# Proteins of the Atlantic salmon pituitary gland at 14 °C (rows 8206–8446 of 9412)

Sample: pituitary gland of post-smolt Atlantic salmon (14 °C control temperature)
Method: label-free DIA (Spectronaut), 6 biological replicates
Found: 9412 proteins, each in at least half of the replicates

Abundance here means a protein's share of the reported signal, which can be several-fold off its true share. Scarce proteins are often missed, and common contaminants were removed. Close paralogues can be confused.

| symbol | description | amount (ppm) | seen in |
| --- | --- | --- | --- |
| LOC106611275 | Ras and Rab interactor 3-like isoform X1 | 4 | 6/6 |
| LOC106567380 | GPI transamidase component PIG-T-like isoform X1 | 4 | 6/6 |
| cssa25h3orf38 | Uncharacterized protein C3orf38 homolog isoform X1 | 4 | 6/6 |
| LOC100195537 | Nucleolin isoform X1 | 4 | 6/6 |
| ppp1r21 | Protein phosphatase 1 regulatory subunit 21 | 4 | 6/6 |
| LOC106578534 | Mitochondrial folate transporter/carrier-like | 4 | 4/6 |
| LOC106563772 | Bicaudal D-related protein 2-like | 4 | 5/6 |
| LOC106578665 | Protein scribble homolog isoform X1 | 4 | 5/6 |
| pdli2 | PDZ and LIM domain protein 2 isoform X2 | 4 | 6/6 |
| LOC106610781 | Kelch repeat and BTB domain-containing protein 11-like | 4 | 5/6 |
| PISD | Phosphatidylserine decarboxylase proenzyme, mitochondrial | 4 | 4/6 |
| LOC106584312 | Paired amphipathic helix protein Sin3b-like isoform X1 | 4 | 5/6 |
| LOC106588853 | MAGUK p55 subfamily member 6-like isoform X1 | 4 | 6/6 |
| LOC106588003 | Actin cytoskeleton-regulatory complex protein PAN1-like isoform X1 | 4 | 5/6 |
| LOC106565451 | Phosphatidylinositol 5-phosphate 4-kinase type-2 gamma-like | 4 | 5/6 |
| LOC106570918 | Sorting nexin-18-like isoform X1 | 4 | 6/6 |
| LOC106573286 | mitogen-activated protein kinase | 4 | 5/6 |
| LOC106567693 | Nuclear envelope pore membrane protein POM 121-like isoform X1 | 4 | 5/6 |
| LOC106600822 | Rap guanine nucleotide exchange factor-like 1 isoform X1 | 4 | 4/6 |
| LOC106587731 | Homer protein homolog 2-like | 4 | 4/6 |
| LOC106588560 | Transcriptional repressor p66-beta-like isoform X1 | 4 | 5/6 |
| LOC106583446 | Protein bicaudal D homolog 2-like isoform X1 | 4 | 6/6 |
| LOC106606570 | Mitochondrial Rho GTPase | 4 | 6/6 |
| LOC106577864 | Chloride channel protein | 4 | 5/6 |
| LOC106581031 | Vitronectin-like | 4 | 6/6 |
| LOC106568684 | Disks large homolog 1-like isoform X1 | 4 | 5/6 |
| shpk | Sedoheptulokinase isoform X1 | 3.9 | 6/6 |
| nmd3 | 60S ribosomal export protein NMD3 | 3.9 | 5/6 |
| LOC106562908 | calcium/calmodulin-dependent protein kinase | 3.9 | 6/6 |
| MGR2 | Reactive oxygen species modulator 1 | 3.9 | 5/6 |
| LOC106613715 | Mitochondrial import inner membrane translocase subunit TIM44 | 3.9 | 5/6 |
| LOC106585118 | Vesicle-associated membrane protein 8-like isoform X2 | 3.9 | 6/6 |
| LOC106586202 | non-specific serine/threonine protein kinase | 3.9 | 4/6 |
| LOC106576725 | Cullin-9-like isoform X1 | 3.9 | 5/6 |
| acaca | acetyl-CoA carboxylase | 3.9 | 5/6 |
| LOC106587460 | Synaptotagmin-9-like | 3.9 | 5/6 |
| LOC106574255 | Integral membrane protein 2 | 3.9 | 6/6 |
| LOC106577060 | procollagen-proline 4-dioxygenase | 3.9 | 4/6 |
| LOC106606533 | Transportin-2 | 3.9 | 6/6 |
| atp5sl | ATP synthase subunit s-like protein isoform X1 | 3.9 | 5/6 |
| LOC106579946 | Ankyrin repeat domain-containing protein 11-like | 3.9 | 6/6 |
| LOC106579471 | Ribosomal protein S6 kinase | 3.9 | 5/6 |
| LOC106568460 | Zinc finger protein 462-like isoform X1 | 3.9 | 5/6 |
| ndc1 | Nucleoporin NDC1 | 3.9 | 5/6 |
| stk25 | Serine/threonine-protein kinase 25 isoform X1 | 3.9 | 4/6 |
| BMCC1 | BNIP2 motif-containing molecule at the C-terminal region 1 | 3.9 | 5/6 |
| PPB | Alkaline phosphatase | 3.9 | 6/6 |
| LOC106587016 | Glutamate receptor | 3.9 | 3/6 |
| clcn6 | Chloride channel protein | 3.9 | 5/6 |
| LOC106566610 | FYVE, RhoGEF and PH domain-containing protein 3-like isoform X1 | 3.9 | 6/6 |
| OTC | Ornithine carbamoyltransferase, mitochondrial | 3.9 | 5/6 |
| LOC106561375 | Acylglycerol kinase, mitochondrial | 3.9 | 5/6 |
| LOC106601329 | non-specific serine/threonine protein kinase | 3.9 | 4/6 |
| LOC106610650 | Vacuolar protein-sorting-associated protein 25 | 3.9 | 6/6 |
| LOC106564993 | N-acetylmuramoyl-L-alanine amidase-like | 3.9 | 6/6 |
| LOC106587418 | Protein FAM65A-like isoform X1 | 3.9 | 6/6 |
| rhog | Rho-related GTP-binding protein RhoG isoform X1 | 3.8 | 5/6 |
| LOC106571473 | Inverted formin-2-like isoform X1 | 3.8 | 6/6 |
| mic1 | MIC1 protein isoform X1 | 3.8 | 6/6 |
| LOC106563625 | Serine/threonine-protein phosphatase | 3.8 | 5/6 |
| znf622 | Zinc finger protein 622 isoform X1 | 3.8 | 6/6 |
| angptl3 | Angiopoietin-related protein 3 | 3.8 | 5/6 |
| FKBP8 | peptidylprolyl isomerase | 3.8 | 4/6 |
| LOC106576445 | Apoptotic protease-activating factor 1-like isoform X1 | 3.8 | 6/6 |
| LOC106569594 | Purine nucleoside phosphorylase | 3.8 | 5/6 |
| BUP1 | Beta-ureidopropionase | 3.8 | 6/6 |
| LOC106582286 | Microtubule-associated protein | 3.8 | 6/6 |
| LOC106589579 | Tectonin beta-propeller repeat-containing protein 1-like | 3.8 | 5/6 |
| LOC106565723 | Bactericidal permeability-increasing protein | 3.8 | 6/6 |
| LOC106579049 | Uncharacterized protein LOC106579049 | 3.8 | 6/6 |
| LOC106607891 | Centrosomal protein of 170 kDa protein B-like isoform X1 | 3.8 | 5/6 |
| LOC106585618 | Trans-Golgi network integral membrane protein 2-like isoform X1 | 3.8 | 6/6 |
| LOC106570898 | BMP-2-inducible protein kinase-like isoform X1 | 3.8 | 6/6 |
| DJB12 | DnaJ homolog subfamily B member 12 | 3.8 | 5/6 |
| LOC106605416 | Aromatic-L-amino-acid decarboxylase-like | 3.8 | 6/6 |
| HYEP | Epoxide hydrolase 1 | 3.8 | 6/6 |
| LOC106612430 | hexokinase | 3.8 | 6/6 |
| trmt1l | TRMT1-like protein | 3.8 | 5/6 |
| LOC106608968 | NEDD4-binding protein 1-like isoform X1 | 3.8 | 5/6 |
| cc001 | CC001 protein isoform X1 | 3.8 | 6/6 |
| LOC106595368 | UPF0585 protein C16orf13 homolog A-like | 3.8 | 5/6 |
| LOC106571063 | Zinc finger FYVE domain-containing protein 1-like isoform X1 | 3.8 | 6/6 |
| LOC106562943 | Dedicator of cytokinesis protein 1-like | 3.8 | 6/6 |
| LOC106565273 | Ral GTPase-activating protein subunit beta-like isoform X1 | 3.8 | 6/6 |
| LOC106571085 | Signal-induced proliferation-associated 1-like protein 1 isoform X1 | 3.8 | 5/6 |
| tmem175 | Endosomal/lysosomal proton channel TMEM175 | 3.8 | 5/6 |
| LOC106594265 | Receptor-type tyrosine-protein phosphatase epsilon-like | 3.8 | 5/6 |
| atp2a3 | Calcium-transporting ATPase | 3.8 | 5/6 |
| LOC106576813 | Protein FAM45A-like | 3.8 | 4/6 |
| LOC106560764 | Diacylglycerol kinase | 3.8 | 6/6 |
| LOC106568712 | ADP-dependent glucokinase-like | 3.8 | 6/6 |
| LOC106612453 | Dedicator of cytokinesis protein 10-like isoform X1 | 3.8 | 6/6 |
| LOC106613612 | Paralemmin-1-like isoform X1 | 3.8 | 6/6 |
| LOC106587192 | Dickkopf-related protein 3-like | 3.8 | 5/6 |
| FEZ1 | Fasciculation and elongation protein zeta-1 | 3.8 | 5/6 |
| LOC106600699 | Transient receptor potential cation channel subfamily M member 4-like | 3.8 | 6/6 |
| LOC106567250 | 5'-nucleotidase domain-containing protein 2-like | 3.7 | 5/6 |
| gys1 | Glycogen [starch] synthase | 3.7 | 6/6 |
| LOC106590491 | Myoneurin-like | 3.7 | 5/6 |
| LOC106602420 | Endoribonuclease Dicer | 3.7 | 5/6 |
| LOC106570398 | Protein SCAI-like isoform X1 | 3.7 | 5/6 |
| LOC106600746 | Double C2-like domain-containing protein alpha isoform X1 | 3.7 | 3/6 |
| LOC106581951 | Mediator of RNA polymerase II transcription subunit 14 | 3.7 | 5/6 |
| ppp1r11 | E3 ubiquitin-protein ligase PPP1R11 | 3.7 | 6/6 |
| e41l5 | Band 4.1-like protein 5 isoform X1 | 3.7 | 5/6 |
| P4R2A | Serine/threonine-protein phosphatase 4 regulatory subunit 2-A | 3.7 | 5/6 |
| mcm3ap | Germinal-center associated nuclear protein | 3.7 | 5/6 |
| LOC106577793 | Kin of IRRE-like protein 1 isoform X1 | 3.7 | 5/6 |
| syk | Tyrosine-protein kinase | 3.7 | 4/6 |
| LOC106580148 | Protein FAM172A-like isoform X1 | 3.7 | 6/6 |
| dnah8 | Dynein heavy chain 8, axonemal isoform X1 | 3.7 | 4/6 |
| LOC106611142 | Transmembrane protein 87A-like | 3.7 | 5/6 |
| rundc3a | RUN domain-containing protein 3A | 3.7 | 5/6 |
| LOC106579107 | Phosphoinositide phospholipase C | 3.7 | 6/6 |
| LOC106608946 | Neurosecretory protein VGF-like isoform X1 | 3.7 | 5/6 |
| nubpl | Iron-sulfur protein NUBPL isoform X1 | 3.7 | 6/6 |
| LOC106590278 | Amine oxidase | 3.7 | 5/6 |
| LOC106597151 | Inositol-tetrakisphosphate 1-kinase-like | 3.7 | 6/6 |
| LOC100196527 | SH2 domain-containing adapter protein D | 3.7 | 5/6 |
| LOC106606537 | Na(+)/H(+) exchange regulatory cofactor NHE-RF2-like | 3.7 | 6/6 |
| LOC106590432 | 5'-AMP-activated protein kinase subunit gamma-2-like isoform X1 | 3.7 | 5/6 |
| LOC106594890 | Vacuolar protein sorting-associated protein 8 homolog | 3.7 | 5/6 |
| LOC106567509 | SH3 and PX domain-containing protein 2B-like isoform X1 | 3.7 | 6/6 |
| LOC106595666 | Huntingtin-like | 3.7 | 6/6 |
| LOC106613279 | Acetyl-coenzyme A transporter 1-like | 3.7 | 5/6 |
| LOC106569175 | Proteasome subunit alpha type | 3.7 | 4/6 |
| LOC106568704 | Arf-GAP domain and FG repeat-containing protein 1-like isoform X1 | 3.7 | 6/6 |
| LOC106571353 | protein-tyrosine-phosphatase | 3.7 | 6/6 |
| LOC106603740 | Rho guanine nucleotide exchange factor 12-like isoform X1 | 3.7 | 6/6 |
| LOC106569910 | GA-binding protein subunit beta-1-like isoform X1 | 3.7 | 6/6 |
| LOC106605404 | Abhydrolase domain-containing protein 16A-like isoform X1 | 3.7 | 3/6 |
| LOC106569522 | Splicing factor Cactin | 3.7 | 5/6 |
| bag2 | BAG family molecular chaperone regulator 2 isoform X1 | 3.7 | 5/6 |
| kiaa0100 | Protein KIAA0100 homolog isoform X1 | 3.7 | 6/6 |
| LOC106565385 | Protein unc-119 homolog B-like | 3.7 | 4/6 |
| LOC106574540 | Vang-like protein | 3.7 | 5/6 |
| LOC106593403 | Contactin-1-like | 3.7 | 6/6 |
| LOC106605793 | Glucosylceramidase | 3.7 | 6/6 |
| LOC106561208 | Voltage-dependent calcium channel subunit alpha-2/delta-1-like isoform X1 | 3.7 | 5/6 |
| LOC106565133 | Msx2-interacting protein-like isoform X1 | 3.6 | 6/6 |
| LOC106608717 | RNA pseudouridylate synthase domain-containing protein 2-like isoform X1 | 3.6 | 5/6 |
| LOC106562522 | Inositol hexakisphosphate and diphosphoinositol-pentakisphosphate kinase | 3.6 | 5/6 |
| LOC106580495 | hexokinase | 3.6 | 5/6 |
| LOC106567479 | Histone-lysine N-methyltransferase EHMT1-like isoform X1 | 3.6 | 5/6 |
| vdr0 | Vitamin D receptor | 3.6 | 5/6 |
| GRSF1 | G-rich sequence factor 1 | 3.6 | 5/6 |
| LOC106612605 | Glutamate--cysteine ligase | 3.6 | 5/6 |
| LOC106601683 | Ankyrin repeat domain-containing protein 40-like | 3.6 | 3/6 |
| LOC106561322 | ELKS/Rab6-interacting/CAST family member 1-like isoform X1 | 3.6 | 5/6 |
| LOC106609163 | Lymphoid-restricted membrane protein-like | 3.6 | 4/6 |
| s100z | Protein S100 | 3.6 | 3/6 |
| LOC106580090 | tubulin-glutamate carboxypeptidase | 3.6 | 5/6 |
| LOC106580150 | Nuclear receptor subfamily 2 group F member 1-A-like isoform X1 | 3.6 | 6/6 |
| LOC106607874 | CD2-associated protein-like isoform X1 | 3.6 | 6/6 |
| brpf1 | Peregrin isoform X1 | 3.6 | 6/6 |
| LOC106589926 | Choline O-acetyltransferase-like | 3.6 | 5/6 |
| LOC106608959 | Tudor domain-containing protein 7B-like isoform X1 | 3.6 | 6/6 |
| NDUB2 | NADH dehydrogenase [ubiquinone] 1 beta subcomplex subunit 2, mitochondrial | 3.6 | 5/6 |
| ANC5 | Anaphase-promoting complex subunit 5 | 3.6 | 6/6 |
| LOC106611481 | E3 ubiquitin-protein ligase TRIM9-like | 3.6 | 5/6 |
| LOC106573295 | Transmembrane protein 263 | 3.6 | 6/6 |
| LOC106611706 | Diacylglycerol kinase | 3.6 | 5/6 |
| LOC106567970 | A-kinase anchor protein 10, mitochondrial-like isoform X1 | 3.6 | 6/6 |
| ikbkb | IkappaB kinase | 3.6 | 6/6 |
| LOC106586278 | NADH dehydrogenase [ubiquinone] 1 alpha subcomplex subunit 10, mitochondrial | 3.6 | 6/6 |
| NEL | NEL | 3.6 | 4/6 |
| LOC106600633 | Ras-related protein Rab-28 isoform X2 | 3.6 | 6/6 |
| LOC106573462 | Uncharacterized protein LOC106573462 | 3.6 | 6/6 |
| LOC106592142 | Metalloproteinase inhibitor 2-like | 3.6 | 6/6 |
| LOC106564257 | Proline dehydrogenase | 3.6 | 5/6 |
| LOC106600493 | Cell adhesion molecule 3-like isoform X1 | 3.6 | 5/6 |
| prkacb | cAMP-dependent protein kinase | 3.6 | 6/6 |
| LOC106575667 | Importin-5-like | 3.6 | 6/6 |
| LOC106588454 | Adaptin ear-binding coat-associated protein 1-like | 3.6 | 4/6 |
| LOC106612443 | ATP-dependent RNA helicase SUPV3L1, mitochondrial | 3.6 | 5/6 |
| CD59 | CD59 glycoprotein | 3.5 | 6/6 |
| LOC106566714 | adenylate cyclase | 3.5 | 6/6 |
| rabepk | Rab9 effector protein with kelch motifs | 3.5 | 5/6 |
| afap1l2 | Actin filament-associated protein 1-like 2 isoform X1 | 3.5 | 6/6 |
| LOC106588600 | Regulator of G-protein signaling 6-like isoform X1 | 3.5 | 5/6 |
| LOC106577941 | TOX high mobility group box family member 4-A-like isoform X1 | 3.5 | 5/6 |
| LOC106581172 | alpha-2-antiplasmin-like | 3.5 | 6/6 |
| LOC106607498 | Protein CASC3 | 3.5 | 6/6 |
| LOC106575295 | Anion exchange protein | 3.5 | 6/6 |
| LOC106583331 | Engulfment and cell motility protein 2 isoform X1 | 3.5 | 4/6 |
| LOC106607118 | RNA helicase | 3.5 | 5/6 |
| LOC106579180 | Leucine-rich repeat-containing protein 4B-like | 3.5 | 4/6 |
| LOC106593404 | Non-syndromic hearing impairment protein 5 homolog | 3.5 | 6/6 |
| HIG1A | HIG1 domain family member 1A | 3.5 | 6/6 |
| nsmaf | Protein FAN | 3.5 | 6/6 |
| LOC106611378 | EMILIN-1-like | 3.5 | 6/6 |
| mrpl38 | 39S ribosomal protein L38, mitochondrial | 3.5 | 5/6 |
| LOC106577046 | vitamin-K-epoxide reductase (warfarin-sensitive) | 3.5 | 5/6 |
| LOC106563797 | Serine/threonine-protein kinase TAO1-like isoform X1 | 3.5 | 6/6 |
| gtr3 | Solute carrier family 2, facilitated glucose transporter member 3 isoform X2 | 3.5 | 3/6 |
| LOC106573211 | F-box/LRR-repeat protein 14-like | 3.5 | 5/6 |
| LOC106603207 | Neuroligin-2-like isoform X1 | 3.5 | 4/6 |
| r3hdm2 | R3H domain-containing protein 2 isoform X1 | 3.5 | 4/6 |
| ror2 | Tyrosine-protein kinase transmembrane receptor ROR2 isoform X1 | 3.5 | 5/6 |
| LOC106607465 | ABI gene family member 3-like isoform X1 | 3.5 | 5/6 |
| LOC106596771 | protein-tyrosine-phosphatase | 3.5 | 6/6 |
| LOC106602908 | Stromal cell-derived factor 2-like | 3.5 | 6/6 |
| KPCA | Kinase C alpha type | 3.5 | 3/6 |
| LOC106579923 | Ectonucleoside triphosphate diphosphohydrolase 3-like | 3.5 | 4/6 |
| LOC106598852 | Carboxypeptidase N subunit 2-like | 3.5 | 6/6 |
| LOC106560906 | E3 ubiquitin-protein ligase | 3.5 | 6/6 |
| RT36 | 28S ribosomal protein S36, mitochondrial-like isoform X2 | 3.5 | 6/6 |
| LOC106585418 | Prostaglandin G/H synthase 1-like | 3.5 | 6/6 |
| LOC106584911 | Adipocyte enhancer-binding protein 1-like isoform X1 | 3.5 | 6/6 |
| LOC106591203 | Protein tyrosine phosphatase type IVA 3-like | 3.5 | 3/6 |
| LOC106611723 | Transmembrane 9 superfamily member | 3.5 | 4/6 |
| LOC106589814 | 1-acyl-sn-glycerol-3-phosphate acyltransferase epsilon-like | 3.5 | 6/6 |
| LOC106601758 | Testis-expressed sequence 2 protein-like isoform X1 | 3.5 | 5/6 |
| LOC106611932 | Receptor expression-enhancing protein | 3.5 | 5/6 |
| LOC106611851 | Protocadherin gamma-C5-like isoform X1 | 3.5 | 6/6 |
| LOC106594182 | Protocadherin beta-16-like | 3.5 | 6/6 |
| LOC106580634 | Arf-GAP with coiled-coil, ANK repeat and PH domain-containing protein | 3.5 | 6/6 |
| LOC106565858 | Calcium/calmodulin-dependent protein kinase type 1-like isoform X1 | 3.5 | 5/6 |
| LOC106588762 | U5 small nuclear ribonucleoprotein 40 kDa protein-like | 3.4 | 6/6 |
| LOC106588184 | Secretory carrier-associated membrane protein | 3.4 | 6/6 |
| LOC106564193 | Calmodulin-regulated spectrin-associated protein 3-like | 3.4 | 5/6 |
| LOC106613774 | E3 SUMO-protein ligase PIAS4-like isoform X1 | 3.4 | 6/6 |
| sgce | Epsilon-sarcoglycan isoform X1 | 3.4 | 6/6 |
| LOC106569686 | Neurocan core protein-like | 3.4 | 5/6 |
| LOC106592890 | Phospholysine phosphohistidine inorganic pyrophosphate phosphatase-like | 3.4 | 6/6 |
| LOC106582018 | Phosphoinositide phospholipase C | 3.4 | 6/6 |
| atpaf1 | ATP synthase mitochondrial F1 complex assembly factor 1 | 3.4 | 6/6 |
| LOC106568294 | Translation initiation factor eIF-2B subunit alpha | 3.4 | 6/6 |
| LOC106564427 | Chromobox protein homolog 6-like | 3.4 | 5/6 |
| LOC106603262 | Protocadherin-1-like isoform X1 | 3.4 | 6/6 |
| LOC106566895 | Histone deacetylase | 3.4 | 6/6 |
| LOC106574260 | CLIP-associating protein 1-like isoform X1 | 3.4 | 5/6 |
| LOC100380869 | ATPase family AAA domain-containing protein 2 isoform X1 | 3.4 | 5/6 |
| ci023 | Alba-like protein C9orf23 isoform X1 | 3.4 | 5/6 |
| LOC106570524 | Tax1-binding protein 1 homolog A-like | 3.4 | 5/6 |
| LOC106571678 | Neurexin-3b isoform X1 | 3.4 | 5/6 |
| LOC100526765 | vascular cell adhesion protein 1 | 3.4 | 6/6 |
| LOC106560516 | Exocyst complex component | 3.4 | 5/6 |
| cspg4 | Chondroitin sulfate proteoglycan 4 | 3.4 | 5/6 |
| LOC106599471 | Extended synaptotagmin-2-B-like isoform X1 | 3.4 | 6/6 |
| LOC106600995 | C-type mannose receptor 2-like isoform X1 | 3.4 | 6/6 |